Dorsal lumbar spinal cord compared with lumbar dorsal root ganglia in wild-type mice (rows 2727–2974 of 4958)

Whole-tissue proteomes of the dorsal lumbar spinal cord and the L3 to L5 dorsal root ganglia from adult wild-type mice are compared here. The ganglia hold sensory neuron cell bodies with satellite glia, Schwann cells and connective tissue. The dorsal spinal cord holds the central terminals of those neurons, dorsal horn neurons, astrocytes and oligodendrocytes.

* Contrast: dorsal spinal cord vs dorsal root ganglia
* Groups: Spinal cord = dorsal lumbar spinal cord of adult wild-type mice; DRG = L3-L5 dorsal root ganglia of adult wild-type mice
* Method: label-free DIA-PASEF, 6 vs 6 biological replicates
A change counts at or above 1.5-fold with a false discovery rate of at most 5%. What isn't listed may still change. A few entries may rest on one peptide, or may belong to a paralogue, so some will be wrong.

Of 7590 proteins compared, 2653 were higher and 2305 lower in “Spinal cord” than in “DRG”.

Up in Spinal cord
Atp5pb (ATP synthase peripheral stalk subunit b, mitochondrial): 2.6x; Cltb (Clathrin light chain B): 2.6x; Adgrl3 (Adhesion G protein-coupled receptor L3): 2.6x; Ppp3ca (Protein phosphatase 3 catalytic subunit alpha): 2.6x; Otub1 (Ubiquitin thioesterase OTUB1): 2.6x; Pik3cb (Phosphatidylinositol 4,5-bisphosphate 3-kinase catalytic subunit beta isoform): 2.6x; Rsl1d1 (Ribosomal L1 domain-containing protein 1): 2.6x; Ak1 (Adenylate kinase isoenzyme 1): 2.6x; Fabp3 (Fatty acid-binding protein, heart): 2.6x; Slc7a5 (Large neutral amino acids transporter small subunit 1): 2.6x; Aco2 (Aconitate hydratase, mitochondrial): 2.6x; Nt5c (5'(3')-deoxyribonucleotidase, cytosolic type): 2.6x; Braf (Serine/threonine-protein kinase B-raf): 2.6x; Ulk1 (Serine/threonine-protein kinase ULK1): 2.6x.
Rab6b (Ras-related protein Rab-6B): 2.6x; Rpusd3 (Mitochondrial mRNA pseudouridine synthase Rpusd3): 2.5x; Ppp1r3e (Protein phosphatase 1 regulatory subunit 3E): 2.5x; Golga5 (Golgin subfamily A member 5): 2.5x; Pdhx (Pyruvate dehydrogenase protein X component, mitochondrial): 2.5x; Sat2 (Thialysine N-epsilon-acetyltransferase): 2.5x; Wdr37 (WD repeat-containing protein 37): 2.5x; Ass1 (Argininosuccinate synthase): 2.5x; Atp2b1/Atp2b4 (Plasma membrane calcium-transporting ATPase 1): 2.5x; Arfip2 (Arfaptin-2): 2.5x; Sypl1 (Synaptophysin-like protein 1): 2.5x; Cox7a2l: 2.5x; Clasp2 (CLIP-associating protein 2): 2.5x; Tomm20 (Mitochondrial import receptor subunit TOM20 homolog): 2.5x.
Add1 (Alpha-adducin): 2.5x; Inpp5f (Phosphatidylinositide phosphatase SAC2): 2.5x; Ndufv1 (NADH dehydrogenase [ubiquinone] flavoprotein 1, mitochondrial): 2.5x; Aox1 (Aldehyde oxidase 1): 2.5x; Apbb2 (Amyloid beta precursor protein binding family B member 2): 2.5x; Acta1 (Actin, alpha skeletal muscle): 2.5x; Them4 (Acyl-coenzyme A thioesterase THEM4): 2.5x; Vbp1 (Prefoldin subunit 3): 2.5x; Usp25 (Ubiquitin carboxyl-terminal hydrolase 25): 2.5x; Wwp1 (NEDD4-like E3 ubiquitin-protein ligase WWP1): 2.5x; Gnai1/Gnai2/Gnai3 (Guanine nucleotide-binding protein G(i) subunit alpha-1): 2.5x; Plcxd3 (PI-PLC X domain-containing protein 3): 2.5x; Cyfip2 (Cytoplasmic FMR1-interacting protein 2): 2.5x; Rap1gap (Rap1 GTPase-activating protein 1): 2.5x.
Ppp1r21 (Protein phosphatase 1 regulatory subunit 21): 2.5x; Tmem41b (Transmembrane protein 41B): 2.5x; Grip1 (Glutamate receptor-interacting protein 1): 2.5x; Tstd3 (Thiosulfate sulfurtransferase/rhodanese-like domain-containing protein 3): 2.5x; Clpp (ATP-dependent Clp protease proteolytic subunit, mitochondrial): 2.5x; Wdr7 (WD repeat-containing protein 7): 2.5x; Tnik (Traf2 and NCK-interacting protein kinase): 2.5x; Hpca/Hpcal1 (Neuron-specific calcium-binding protein hippocalcin): 2.5x; Prpsap1 (Phosphoribosyl pyrophosphate synthase-associated protein 1): 2.5x; Dagla (Diacylglycerol lipase-alpha): 2.5x; Rap2b (Ras-related protein Rap-2b): 2.5x; Slc25a46 (Mitochondrial outer membrane protein SLC25A46): 2.5x; Msra (Mitochondrial peptide methionine sulfoxide reductase): 2.5x; Adcy2 (Adenylate cyclase type 2): 2.5x.
Atpaf2 (ATP synthase mitochondrial F1 complex assembly factor 2): 2.5x; Clcn3 (H(+)/Cl(-) exchange transporter 3): 2.5x; Dus2 (tRNA-dihydrouridine(20) synthase [NAD(P)+]-like): 2.5x; Pcdh19 (Protocadherin-19): 2.5x; Fbxw8 (F-box/WD repeat-containing protein 8): 2.5x; Adam11 (Disintegrin and metalloproteinase domain-containing protein 11): 2.5x; Igsf3 (Immunoglobulin superfamily member 3): 2.5x; Twf1 (Twinfilin-1): 2.5x; Txn2 (Thioredoxin, mitochondrial): 2.5x; Gys1 (Glycogen [starch] synthase, muscle): 2.5x; Sdhb (Succinate dehydrogenase [ubiquinone] iron-sulfur subunit, mitochondrial): 2.5x; Usp46 (Ubiquitin carboxyl-terminal hydrolase 46): 2.5x; Bcr (Breakpoint cluster region protein): 2.5x; Gfra1 (GDNF family receptor alpha-1): 2.5x.
Kcnab2 (Voltage-gated potassium channel subunit beta-2): 2.5x; Bmp2k (BMP-2-inducible protein kinase): 2.4x; Aak1 (AP2-associated protein kinase 1): 2.4x; Gnb1 (Guanine nucleotide-binding protein G(I)/G(S)/G(T) subunit beta-1): 2.4x; Ndufb1 (NADH dehydrogenase [ubiquinone] 1 beta subcomplex subunit 1): 2.4x; Camk2b/Camk2g (Calcium/calmodulin-dependent protein kinase type II subunit beta): 2.4x; Slc25a25 (Mitochondrial adenyl nucleotide antiporter SLC25A25): 2.4x; Pdp1 ([Pyruvate dehydrogenase [acetyl-transferring]]-phosphatase 1, mitochondrial): 2.4x; Ttc39c (Tetratricopeptide repeat protein 39C): 2.4x; Commd7 (COMM domain-containing protein 7): 2.4x; Gba2 (Non-lysosomal glucosylceramidase): 2.4x; Adcy5 (Adenylate cyclase type 5): 2.4x; Wdr54 (WD repeat-containing protein 54): 2.4x; Wdr41 (WD repeat-containing protein 41): 2.4x.
Nudcd1 (NudC domain-containing protein 1): 2.4x; Trnt1 (CCA tRNA nucleotidyltransferase 1, mitochondrial): 2.4x; Rala/Ralb (Ras-related protein Ral-A): 2.4x; Dnajc18 (DnaJ homolog subfamily C member 18): 2.4x; Ubfd1 (Ubiquitin domain-containing protein UBFD1): 2.4x; Atp5f1c (ATP synthase F(1) complex subunit gamma, mitochondrial): 2.4x; Dlg1 (Disks large homolog 1): 2.4x; Fam136a (Protein FAM136A): 2.4x; Tmem263 (Transmembrane protein 263): 2.4x; Kif1c (Kinesin-like protein KIF1C): 2.4x; Tspan6 (Tetraspanin-6): 2.4x; Mcrs1 (Microspherule protein 1): 2.4x; Ube2n (Ubiquitin-conjugating enzyme E2 N): 2.4x; Septin7 (Septin-7): 2.4x.
Ctnna2 (Catenin alpha-2): 2.4x; Pex13 (Peroxisomal membrane protein PEX13): 2.4x; Aamdc (Mth938 domain-containing protein): 2.4x; Rab15 (Ras-related protein Rab-15): 2.4x; Uqcrc1 (Cytochrome b-c1 complex subunit 1, mitochondrial): 2.4x; Acp1 (Low molecular weight phosphotyrosine protein phosphatase): 2.4x; Snx33 (Sorting nexin-33): 2.4x; Snap29 (Synaptosomal-associated protein 29): 2.4x; Armh3 (Armadillo-like helical domain-containing protein 3): 2.4x; Ndufb10 (NADH dehydrogenase [ubiquinone] 1 beta subcomplex subunit 10): 2.4x; Npepps (Puromycin-sensitive aminopeptidase): 2.4x; Ak5 (Adenylate kinase isoenzyme 5): 2.4x; Map4k2 (Mitogen-activated protein kinase kinase kinase kinase 2): 2.4x; Ap1b1/Ap2b1 (AP-1 complex subunit beta-1): 2.4x.
Exoc7 (Exocyst complex component 7): 2.4x; Pip4k2b (Phosphatidylinositol 5-phosphate 4-kinase type-2 beta): 2.4x; Amfr (E3 ubiquitin-protein ligase AMFR): 2.4x; Atp6v0c (V-type proton ATPase 16 kDa proteolipid subunit c): 2.4x; Slirp (SRA stem-loop-interacting RNA-binding protein, mitochondrial): 2.4x; Mcat (Malonyl-CoA-acyl carrier protein transacylase, mitochondrial): 2.4x; Gfer (FAD-linked sulfhydryl oxidase ALR): 2.4x; Mief1 (Mitochondrial dynamics protein MID51): 2.4x; Cdk5 (Cyclin-dependent kinase 5): 2.4x; Rem2 (GTP-binding protein REM 2): 2.4x; Farp1 (FERM, ARHGEF and pleckstrin domain-containing protein 1): 2.4x; Wdr20 (WD repeat-containing protein 20): 2.4x.

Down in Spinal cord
Plekha7 (Pleckstrin homology domain-containing family A member 7): 2.4x; Rps18 (Small ribosomal subunit protein uS13): 2.4x; Anxa11 (Annexin A11): 2.4x; Atp2a3 (Sarcoplasmic/endoplasmic reticulum calcium ATPase 3): 2.4x; Pdpn (Podoplanin): 2.4x; Cdk9 (Cyclin-dependent kinase 9): 2.4x; Ubr3 (E3 ubiquitin-protein ligase UBR3): 2.4x; Ckmt2 (Creatine kinase S-type, mitochondrial): 2.4x; Anxa3 (Annexin A3): 2.4x; Bbs2 (BBSome complex member BBS2): 2.4x.
Chadl (Chondroadherin-like protein): 2.4x; Ephx1 (Epoxide hydrolase 1): 2.4x; Myl9 (Myosin regulatory light polypeptide 9): 2.4x; Mogs (Mannosyl-oligosaccharide glucosidase): 2.4x; Pdcd11 (Protein RRP5 homolog): 2.4x; Eif2a (Eukaryotic translation initiation factor 2A): 2.4x; Gng3 (Guanine nucleotide-binding protein G(I)/G(S)/G(O) subunit gamma-3): 2.4x; Cntf (Ciliary neurotrophic factor): 2.4x; Psmc3 (26S proteasome regulatory subunit 6A): 2.4x; Nipbl (Nipped-B-like protein): 2.4x.
Serbp1 (SERPINE1 mRNA-binding protein 1): 2.4x; Nfkb1 (Nuclear factor NF-kappa-B p105 subunit): 2.4x; Zc3hav1 (Zinc finger CCCH-type antiviral protein 1): 2.4x; Kpna2 (Importin subunit alpha-1): 2.4x; Nfic (Nuclear factor 1 C-type): 2.4x; Ubr2 (E3 ubiquitin-protein ligase UBR2): 2.4x; Gosr2 (Golgi SNAP receptor complex member 2): 2.4x; Lmf2 (Lipase maturation factor 2): 2.4x; Prkab1 (5'-AMP-activated protein kinase subunit beta-1): 2.4x; Plcg2 (1-phosphatidylinositol 4,5-bisphosphate phosphodiesterase gamma-2): 2.4x.
Bpnt2 (Golgi-resident adenosine 3',5'-bisphosphate 3'-phosphatase): 2.4x; Kank3 (KN motif and ankyrin repeat domain-containing protein 3): 2.4x; Stat3 (Signal transducer and activator of transcription 3): 2.4x; Tmed4 (Transmembrane emp24 domain-containing protein 4): 2.4x; Tagln (Transgelin): 2.4x; Grsf1 (G-rich sequence factor 1): 2.4x; Fhip1b (FHF complex subunit HOOK-interacting protein 1B): 2.4x; Med24 (Mediator of RNA polymerase II transcription subunit 24): 2.3x; Cog6 (Conserved oligomeric Golgi complex subunit 6): 2.3x; Tlcd4 (TLC domain-containing protein 4): 2.3x.
Smarcb1 (SWI/SNF-related matrix-associated actin-dependent regulator of chromatin subfamily B member 1): 2.3x; Rabgef1 (Rab5 GDP/GTP exchange factor): 2.3x; Kctd9 (BTB/POZ domain-containing protein KCTD9): 2.3x; Dnajc1 (DnaJ homolog subfamily C member 1): 2.3x; Maged1 (Melanoma-associated antigen D1): 2.3x; Eef1g (Elongation factor 1-gamma): 2.3x; Psmd1 (26S proteasome non-ATPase regulatory subunit 1): 2.3x; Ncoa5 (Nuclear receptor coactivator 5): 2.3x; Rcc2 (Protein RCC2): 2.3x; Uso1 (General vesicular transport factor p115): 2.3x.
Prph/Vim (Peripherin): 2.3x; Med1 (Mediator of RNA polymerase II transcription subunit 1): 2.3x; Ankrd17 (Ankyrin repeat domain-containing protein 17): 2.3x; Hmgcr (3-hydroxy-3-methylglutaryl-coenzyme A reductase): 2.3x; Neu1 (Sialidase-1): 2.3x; Rpl28 (Large ribosomal subunit protein eL28): 2.3x; Fam3c (Protein FAM3C): 2.3x; Alg10b (Dol-P-Glc:Glc(2)Man(9)GlcNAc(2)-PP-Dol alpha-1,2-glucosyltransferase): 2.3x; Cpq (Carboxypeptidase Q): 2.3x; Ddx39a/Ddx39b (ATP-dependent RNA helicase DDX39A): 2.3x.
Far1 (Fatty acyl-CoA reductase 1): 2.3x; Atp13a1 (Endoplasmic reticulum transmembrane helix translocase): 2.3x; Cog1 (Conserved oligomeric Golgi complex subunit 1): 2.3x; Pon1 (Serum paraoxonase/arylesterase 1): 2.3x; Eif3f (Eukaryotic translation initiation factor 3 subunit F): 2.3x; Coil (Coilin): 2.3x; Cntfr (Ciliary neurotrophic factor receptor subunit alpha): 2.3x; Itprid2 (Protein ITPRID2): 2.3x; Cpsf6 (Cleavage and polyadenylation specificity factor subunit 6): 2.3x; Ascc2 (Activating signal cointegrator 1 complex subunit 2): 2.3x.
Usp7 (Ubiquitin carboxyl-terminal hydrolase 7): 2.3x; Actg2 (Actin, gamma-enteric smooth muscle): 2.3x; Lgals3bp (Galectin-3-binding protein): 2.3x; Copz2 (Coatomer subunit zeta-2): 2.3x; Btf3l4 (Transcription factor BTF3 homolog 4): 2.3x; Dnajb2/Dnajb6 (DnaJ homolog subfamily B member 2): 2.3x; Dcaf1 (DDB1- and CUL4-associated factor 1): 2.3x; Gtf2h4 (General transcription factor IIH subunit 4): 2.3x; Wdr81 (WD repeat-containing protein 81): 2.3x; Rpl13 (Large ribosomal subunit protein eL13): 2.3x.
Parg (Poly(ADP-ribose) glycohydrolase): 2.3x; Mis18bp1 (Mis18-binding protein 1): 2.3x; Tmod1 (Tropomodulin-1): 2.3x; Prpf40a (Pre-mRNA-processing factor 40 homolog A): 2.3x; Tmem63b (Mechanosensitive cation channel TMEM63B): 2.3x; Pold2 (DNA polymerase delta subunit 2): 2.3x; Dhcr7 (7-dehydrocholesterol reductase): 2.3x; RtcA (RNA 3'-terminal phosphate cyclase): 2.3x; Lemd2 (LEM domain-containing protein 2): 2.3x; Ctsa (Lysosomal protective protein): 2.3x.
Slc12a4 (Solute carrier family 12 member 4): 2.3x; Pgam2 (Phosphoglycerate mutase 2): 2.3x; Exosc7 (Exosome complex exonuclease RRP42): 2.3x; Anapc2 (Anaphase-promoting complex subunit 2): 2.3x; Spock2 (Testican-2): 2.3x; Tlcd3b (Ceramide synthase): 2.3x; Cdc27 (Cell division cycle protein 27 homolog): 2.3x; Hmgb1 (High mobility group protein B1): 2.3x; Ttc38 (Tetratricopeptide repeat protein 38): 2.3x; Eif3e (Eukaryotic translation initiation factor 3 subunit E): 2.3x.
Bysl (Bystin): 2.3x; Wasf2 (Actin-binding protein WASF2): 2.3x; Gas7 (Growth arrest-specific protein 7): 2.3x; Arfrp1 (ADP-ribosylation factor-related protein 1): 2.3x; Efnb2 (Ephrin-B2): 2.3x; Etnk1 (Ethanolamine kinase 1): 2.3x; Phka1 (Phosphorylase b kinase regulatory subunit alpha, skeletal muscle isoform): 2.3x; Rab29 (Ras-related protein Rab-7L1): 2.3x; Tcp11l2 (T-complex protein 11-like protein 2): 2.3x; Ldb1 (LIM domain-binding protein 1): 2.3x.
Lman2 (Vesicular integral-membrane protein VIP36): 2.3x; Sdf2 (Stromal cell-derived factor 2): 2.3x; Ptdss1 (Phosphatidylserine synthase 1): 2.3x; Lrpap1 (Alpha-2-macroglobulin receptor-associated protein): 2.3x; Brix1 (Ribosome biogenesis protein BRX1 homolog): 2.3x; Slc35e1 (Solute carrier family 35 member E1): 2.2x; Nup93 (Nuclear pore complex protein Nup93): 2.2x; Ttc26: 2.2x; S100a13 (Protein S100-A13): 2.2x; Eftud2 (116 kDa U5 small nuclear ribonucleoprotein component): 2.2x.
Bfar (Bifunctional apoptosis regulator): 2.2x; Ebna1bp2 (Probable rRNA-processing protein EBP2): 2.2x; Metap1 (Methionine aminopeptidase 1): 2.2x; Sfr1 (Swi5-dependent recombination DNA repair protein 1 homolog): 2.2x.